Title: MTRES1 Mitochondrial transcription rescue factor 1, Sus scrofa

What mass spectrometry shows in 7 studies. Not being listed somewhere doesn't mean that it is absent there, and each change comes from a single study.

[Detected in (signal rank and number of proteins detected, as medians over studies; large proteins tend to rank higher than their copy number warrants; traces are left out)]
  ileal contents  no. 54 of 270 (1 study)
  heart left ventricle  no. 1400 of 3500 (1 study)
  sperm  no. 980 of 1800 (1 study)
  sperm  no. 980 of 1700 (1 study)
  duodenum  no. 2000 of 3500 (1 study)
  pancreatic ductal organoids  no. 3100 of 8300 (1 study)
  anterior pituitary cells  no. 3700 of 6400 (1 study)